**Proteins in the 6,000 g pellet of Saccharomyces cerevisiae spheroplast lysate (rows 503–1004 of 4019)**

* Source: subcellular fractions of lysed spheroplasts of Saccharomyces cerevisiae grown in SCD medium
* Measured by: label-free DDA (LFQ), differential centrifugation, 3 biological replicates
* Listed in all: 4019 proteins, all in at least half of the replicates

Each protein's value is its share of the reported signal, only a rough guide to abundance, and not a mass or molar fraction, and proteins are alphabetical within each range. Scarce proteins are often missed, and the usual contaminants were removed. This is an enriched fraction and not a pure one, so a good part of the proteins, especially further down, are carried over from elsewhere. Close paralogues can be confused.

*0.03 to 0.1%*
ABP1; ACS2; ALG9; ALO1; APA1; ARE2; ARO4; ASM4; ATO3; ATP17; ATP3; BDF1; BLM10.
CAM1; CCC1; CIC1; COX6; CPA2; CSR1; CYS4; ECM14; EMC2; EMP70; ENB1; ENO1; ERB1.
ERG13; ERV29; ERV46; FET5; FPR4; FRA1; FTR1; GCV3; GLC7; GLE2; GPI16; GRX2; GUA1.
HAS1; HEM1; HXT2; IRC22; KAP123; KTR1; LAC1; LHS1; LPD1; LRG1; LSC1; LSM6; LYS12.
MGE1; MLC1; MNN11; MNN5; NBR9; NCE102; NOP15; NSG1; NSG2; NUP120; NUP159; NUP192; NUP82.
NUP84; OPI3; OST5; PBP1; PDR16; PDR5; PRB1; PRC1; PSG1; QCR7; RAD30; RPA49; RPB5.
RRP12; SCJ1; SEC22; SEH1; SES1; SEY1; SOD2; SPO14; SSO1; STI1; SUI2; SWP1; TAL1.
TAT1; TIF34; TIM11; TIM23; TOM5; TRM1; UBR2; URA7; UTP10; UTP13; VAS1; VBA4; VCX1.
VMA13; VMA5; VOA1; YBR096W; YCK2; YET1; YET3; YIF1; YLR413W; YMR295C; YPQ1; YPR010C-A; YRB1.
YVC1; ZUO1.

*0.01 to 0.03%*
ACB1; ACO2; ADE3; ADK1; ADP1; AGE2; AIM23; AIM3; AIM45; ALA1; ALG1; ALG11; ALG12; ALG2; APT1; ARB1; ARC1; ARC35; ARG7; ARO1; ARO2; ARO3; ARO8; ARX1; ASI3.
ASN1; ASN2; AST1; ATG27; ATP15; ATP20; AVT1; AVT3; AVT7; AYR1; BAP2; BBC1; BCY1; BMH2; BPT1; BRE5; CAF20; CAJ1; CCT2; CCT5; CDC39; CDC60; CKA2; CLU1; COX1.
COX12; COX2; CPA1; CPR6; CPR7; CUE1; CUE4; CWH43; CYC1; CYS3; CYT1; DAP2; DBP3; DCW1; DED81; DGK1; DHH1; DIP5; DLD1; DLD2; DLD3; DOP1; DPS1; DRS2; DSK2.
DUG1; EBP2; EGO2; EIS1; EMC3; EMC4; EMG1; EMP47; ENA2; ERG10; ERG20; ERG24; ERG29; ERJ5; EUG1; FAR8; FMP42; FMP52; FPR1; FPR3; FRS1; FRS2; FSF1; FUI1; FUM1.
GAA1; GAP1; GAS3; GBP2; GCD11; GDI1; GET1; GGA2; GIS2; GLR1; GLT1; GLY1; GNP1; GPA1; GPD1; GPD2; GPI17; GPI8; GPT2; GRS1; GRX5; GTT3; GUK1; HCA4; HEF3.
HEH2; HEM13; HEM15; HFD1; HIS1; HIS4; HLJ1; HMG2; HOC1; HSP78; HTS1; HTZ1; HXT7/HXT6; ILM1; ILS1; IMD2; IML1; INH1; ISC1; IST2; JEM1; KEI1; KGD1; KGD2; KIN3.
KRE9; LAG1; LCB3; LCB4; LEU1; LIA1; LIP1; LNP1; LRO1; LSM1; LSM12; LSM2; LSM4; LSM5; LYP1; LYS1; LYS20; LYS21; LYS4; MAK11; MAM3; MAM33; MAP1; MCD4; MCK1.
MCM3; MCR1; MDM20; MDM38; MEH1; MET17; MIA40; MIC60; MKC7; MNN1; MNN10; MNN2; MNP1; MNS1; MON2; MPD1; MPP10; MRF1; MSS116; MTR2; NAB2; NAM7; NEW1; NHP6B; NIP1.
NIP7; NOC2; NOG1; NOP12; NOP13; NOP4; NOP7; NPR1; NRP1; NUG1; NUM1; NUP100; NUP2; NUP60; NUP85; NYV1; OAC1; ODC2; OPI1; ORM2; OSM1; OST3; OSW7; OYE2; PAA1.
PAT1; PBR1; PDX1; PFF1; PGA1; PHB1; PHB2; PIS1; PMR1; PMT6; POB3; PRO2; PRO3; PRS1; PRS3; PRS4; PRT1; PUF6; PWP2; PYC2; QCR10; QCR6; QCR8; RAS1; RCF2.
RDL1; RDL2; RER1; RIF1; RLF2; RNA1; RNR2; RNR4; ROT2; RPA12; RPA43; RPB10; RPB8; RPC10; RPF2; RPG1; RPL22B; RPL31B; RPL36A; RPL9B; RPO41; RRB1; RRP1; RRS1; RSC6.
RSC8; RSN1; RSP5; RSR1; RTC5; RVB1; RVB2; RVS167; SCW4; SDH1; SEC12; SEC14; SEC18; SEC21; SEC24; SED4; SFH5; SGV1; SHS1; SLM4; SMI1; SMT3; SNA4; SNC2; SNL1.
SOP4; SPC1; SPC2; SPC29; SPC42; SPE3; SPT16; SRC1; SRM1; SRP102; SSP120; STE2; SUA5; SUI3; SUR2; SUR7; SYG1; TCB1; TCB2; TED1; THR4; THS1; TIF35; TIF4632; TIF5.
TIM10; TIM44; TIM50; TKL2; TMA7; TPA1; TPM1; TPO3; TRR1; TSC10; TVP18; TY1B-BL; TYW1; UBC4; UBC6; UBC7; UBP3; URA1; URA2; URA5; UTH1; UTP15; UTP21; UTP22; UTP5.
UTP8; VAC7; VAN1; VMA22; VMA8; VNX1; VPS21; VSB1; VTC3; VTI1; YCK1; YCK3; YCR043C; YDR341C; YDR476C; YGR054W; YGR130C; YHR020W; YIL108W; YIP3; YJU3; YKT6; YLR419W; YMC1; YML020W.
YMR226C; YPK1; YPR114W; YPT52; YPT6; YRO2; YTM1; ZRT3.